TG 16:1_17:0_18:1

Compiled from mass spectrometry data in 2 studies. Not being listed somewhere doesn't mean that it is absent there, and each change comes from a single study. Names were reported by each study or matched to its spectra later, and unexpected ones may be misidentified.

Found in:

blood plasma (Homo sapiens) [1 study]
heart (Mus musculus) [1 study]
blood plasma (Mus musculus) [1 study]

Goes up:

Alport syndrome vs healthy control — blood plasma of adult human donors — 1.7-fold (n=20)
diabetic kidney disease vs healthy control — blood plasma of adult human donors — 1.7-fold (n=15)

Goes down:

swim training (4 weeks) vs non-swimming — blood plasma of adult male FVB/N mice — 1.7-fold (n=6)